Effect of combined fur and ryhB deletion on the aerobic proteome of uropathogenic Escherichia coli CFT073

Wild-type CFT073 and a mutant lacking both the iron-responsive repressor Fur and its target small RNA RyhB were grown aerobically in glucose minimal medium with sufficient iron. In air, iron is mostly ferric and poorly soluble, so the wild type already expresses some iron-uptake genes. Aerobactin synthesis, encoded on a pathogenicity island, also requires oxygen.

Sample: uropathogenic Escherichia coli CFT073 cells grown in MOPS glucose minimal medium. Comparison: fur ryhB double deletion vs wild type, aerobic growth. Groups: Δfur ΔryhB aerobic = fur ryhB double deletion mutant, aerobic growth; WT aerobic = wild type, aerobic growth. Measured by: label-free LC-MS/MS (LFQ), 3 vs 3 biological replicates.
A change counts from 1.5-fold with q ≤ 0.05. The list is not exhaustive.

Of 2613 proteins compared, 113 were higher and 29 lower in “Δfur ΔryhB aerobic” than in “WT aerobic”.

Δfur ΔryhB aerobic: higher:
- Hemin import ATP-binding protein HmuV (hmuV) — 540-fold
- Catecholate siderophore receptor Fiu (fiu) — 420-fold
- Putative oxygen independent coproporphyrinogen III oxidase (chuW) — 260-fold
- Ferrienterobactin receptor (fepA) — 130-fold
- Putataive AraC type regulator (c2423) — 120-fold
- NAD(P)-binding domain-containing protein (chuY) — 110-fold
- IucC protein (iucC) — 82-fold
- Putative Periplasmic binding protein (chuT) — 80-fold
- Outer membrane heme/hemoglobin receptor (chuA) — 44-fold
- Proofreading thioesterase EntH (entH) — 42-fold
- MchC protein (mchC) — 30-fold
- Isochorismate synthase EntC (entC) — 30-fold
- PKHD-type hydroxylase YbiX (ybiX) — 29-fold
- Heme utilization cystosolic carrier protein HutX (chuX) — 29-fold
- Phospho-2-dehydro-3-deoxyheptonate aldolase (c1220) — 28-fold
- Ferric enterobactin transport ATP-binding protein fepC (c3774) — 26-fold
- Enterobactin synthase component E (entE) — 26-fold
- IucB protein (iucB) — 24-fold
- Putative receptor (c3610) — 24-fold
- Uncharacterized protein YdiE (ydiE) — 24-fold
- Enterobactin C-glucosyltransferase (iroB) — 22-fold
- SufD protein (ynhC) — 20-fold
- Enterobactin synthase component B (entB) — 20-fold
- Apo-salmochelin esterase (iroE) — 19-fold
- Ferric aerobactin receptor (iutA) — 19-fold
- 2,3-dihydro-2,3-dihydroxybenzoate dehydrogenase (entA) — 19-fold
- IucA protein (iucA) — 19-fold
- Enterobactin synthase component F (entF) — 18-fold
- Iron(III) salmochelin esterase (iroD) — 18-fold
- Putative heme/hemoglobin transport protein (chuS) — 18-fold
- ATP binding cassette (ABC) transporter homolog (iroC) — 17-fold
- Ribonucleoside-diphosphate reductase 2 subunit beta (nrdF) — 15-fold
- TonB-dependent receptor plug domain-containing protein (yddB) — 15-fold
- Glutaredoxin-like protein NrdH (nrdH) — 13-fold
- Putative iron-regulated outer membrane virulence protein (c5174) — 12-fold
- DNA repair protein RecN (recN) — 12-fold
- Inner membrane ABC transporter ATP-binding protein YddA (yddA) — 12-fold
- Ferric enterobactin transport ATP-binding protein FepC (fepC) — 12-fold
- Ribonucleoside-diphosphate reductase (nrdE) — 11-fold
- Probable ATP-dependent transporter sufC (ynhD) — 11-fold
- Probable zinc protease pqqL (pqqL) — 9.5-fold
- IucD protein (iucD) — 8.5-fold
- Ferric enterobactin transport protein FepE (fepE) — 8.4-fold
- MurR/RpiR family transcriptional regulator (c3770) — 8.4-fold
- Ferric iron reductase protein fhuF (fhuF) — 8.1-fold
- Putative recombination protein Bet of prophage (c1536) — 7.2-fold
- Iron-sulfur cluster assembly protein SufB (sufB) — 6.7-fold
- Putative iron compound-binding protein of ABC transporter family (c3771) — 6.5-fold
- DNA-damage-inducible protein D (dinD) — 6.3-fold
- Ferric enterobactin-binding periplasmic protein FepB (fepB) — 5.9-fold
- Iron-sulfur cluster assembly protein SufD (sufD) — 5.8-fold
- Nickel import ATP-binding protein NikE (nikE) — 5.2-fold
- Cysteine desulfuration protein SufE (sufE) — 5.2-fold
- Probable ATP-dependent transporter SufC (sufC) — 5.2-fold
- Inducible lysine decarboxylase (cadA) — 5-fold
- SitB protein (sitB) — 4.7-fold
- Ferrichrome outer membrane transporter/phage receptor (fhuA) — 4.6-fold
- Cysteine desulfurase (sufS) — 4.4-fold
- Protein TonB (tonB) — 4.3-fold
- Multiple antibiotic resistance protein MarR (marR) — 4.2-fold
- Cytochrome bo(3) ubiquinol oxidase subunit 2 (cyoA) — 4.2-fold
- Periplasmic chaperone Spy (spy) — 4.2-fold
- Iron(3+)-hydroxamate-binding protein FhuD (fhuD) — 4.2-fold
- Probable malate:quinone oxidoreductase (mqo) — 4-fold
- Deferrochelatase (efeB) — 3.8-fold
- Uncharacterized protein YfdQ (yfdQ) — 3.8-fold
- Formate dehydrogenase H (fdhF) — 3.7-fold
- Iron(3+)-hydroxamate import ATP-binding protein FhuC (fhuC) — 3.7-fold
- Prophage bactoprenol glucosyl transferase homolog (yfdH) — 3.6-fold
- Biopolymer transport protein ExbB (exbB) — 3.6-fold
- Multidrug resistance protein MdtA (mdtA) — 3.6-fold
- Protein NrdI (nrdI) — 3.5-fold
- Biopolymer transport protein ExbD (exbD) — 3.5-fold
- DNA damage-inducible protein I (dinI) — 3.5-fold
- Iron uptake system component EfeO (efeO) — 3.4-fold
- Cytochrome bo(3) ubiquinol oxidase subunit 1 (cyoB) — 3.4-fold
- NADPH-dependent ferric-chelate reductase (yqjH) — 3.3-fold
- P21 prophage-derived major head protein (c1575) — 3.2-fold
- Pyruvate-flavodoxin oxidoreductase (ydbK) — 3.1-fold
- Multidrug resistance protein MdtB (mdtB) — 3-fold
- 2,3-bisphosphoglycerate-dependent phosphoglycerate mutase (gpmA) — 2.9-fold
- Excinuclease cho (cho) — 2.8-fold
- Uncharacterized protein YebG (yebG) — 2.7-fold
- Uncharacterized protein YjdI (yjdI) — 2.7-fold
- Fumarate hydratase class II (fumC) — 2.6-fold
- Superoxide dismutase [Mn] (sodA) — 2.6-fold
- histidine kinase (baeS) — 2.5-fold
- Cyclic pyranopterin monophosphate synthase (moaC) — 2.2-fold
- Fe(2+) transport protein A (feoA) — 2.2-fold
- Protein RecA (recA) — 2.2-fold
- Bacterioferritin (bfr) — 2.2-fold
- Diaminopimelate decarboxylase (lysA) — 2.1-fold
- Molybdopterin synthase catalytic subunit (moaE) — 2.1-fold
- alcohol dehydrogenase (adhP) — 2.1-fold
- Flavodoxin/ferredoxin--NADP reductase (fpr) — 2-fold
- Molybdenum cofactor biosynthesis protein B (moaB) — 2-fold
- Head decoration protein (c1500) — 2-fold
- Nitrogen regulatory protein GlnK (glnK) — 1.9-fold
- Fe(2+) transporter FeoB (feoB) — 1.9-fold
- Uncharacterized protein YbeL (ybeL) — 1.9-fold
- Cytochrome bd-I ubiquinol oxidase subunit 2 (cydB) — 1.8-fold
- P-type Zn(2+) transporter (zntA) — 1.8-fold
- Pyruvate dehydrogenase [ubiquinone] (poxB) — 1.8-fold
- Luciferase-like monooxygenase (yhbW) — 1.8-fold
- UvrABC system protein A (uvrA) — 1.7-fold
- Glutaredoxin 1 (grxA) — 1.7-fold
- UDP-glucose 4-epimerase (c2560) — 1.7-fold
- Putative capsid protein of prophage (c1499) — 1.7-fold
- DNA recombination protein RmuC (rmuC) — 1.6-fold
- ABC transporter ATP-binding/permease protein YojI (yojI) — 1.6-fold
- Multidrug resistance-like ATP-binding protein MdlA (mdlA) — 1.6-fold
- Trehalose-6-phosphate phosphatase (otsB) — 1.6-fold
- Malate synthase A (aceB) — 1.5-fold

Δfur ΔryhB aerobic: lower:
- Ferric uptake regulation protein (fur) — 3600-fold
- D-tagatose-1,6-bisphosphate aldolase subunit GatZ (gatZ) — 36-fold
- Cation efflux system protein CusF (cusF) — 28-fold
- Cation efflux system protein CusA (cusA) — 17-fold
- PTS system galactitol-specific EIIA component (gatA) — 8-fold
- DNA protection during starvation protein (dps) — 5.9-fold
- Cation efflux system protein CusB (cusB) — 5.3-fold
- site-specific DNA-methyltransferase (adenine-specific) (c5424) — 5-fold
- N(4)-acetylcytidine amidohydrolase (yqfB) — 3.8-fold
- L-cystine transporter TcyP (tcyP) — 3.3-fold
- Hypothetical symporter ydjN (ydjN) — 3.3-fold
- Flagellar motor switch protein FliG (fliG) — 3.1-fold
- Chaperone protein FimC (fimC) — 2.8-fold
- Putative restriction modification enzyme S subunit (c5423) — 2.7-fold
- Glycine dehydrogenase (decarboxylating) (gcvP) — 2.4-fold
- Aminomethyltransferase (gcvT) — 2.4-fold
- Outer membrane porin protein nmpC (nmpC) — 2.3-fold
- Long-chain fatty acid transport protein (fadL) — 2.3-fold
- nitrate reductase (quinone) (narZ) — 2.2-fold
- Respiratory nitrate reductase 2 beta chain (narY) — 2.2-fold
- Hypothetical oxidoreductase yeiQ (yeiQ) — 2.2-fold
- Flavohemoprotein (hmp) — 2-fold
- Acetolactate synthase (c4735) — 2-fold
- Starvation sensing protein rspB (rspB) — 1.7-fold
- Leucine-specific-binding protein (livK) — 1.7-fold
- Probable ATP-binding protein YheS (yheS) — 1.6-fold
- Oligopeptide transport ATP-binding protein oppD (oppD) — 1.6-fold
- Periplasmic oligopeptide-binding protein OppA (oppA) — 1.5-fold
- Acyl-CoA thioester hydrolase YciA (yciA) — 1.5-fold

Heme uptake (HmuV, Chu proteins), the catecholate receptors Fiu and FepA, and enterobactin, salmochelin and aerobactin synthesis all rise. The SufD-like protein YnhC, part of an iron-sulfur cluster assembly system used during iron stress, also increases. The copper efflux proteins CusF, CusA and CusB and galactitol utilization proteins are among the decreases.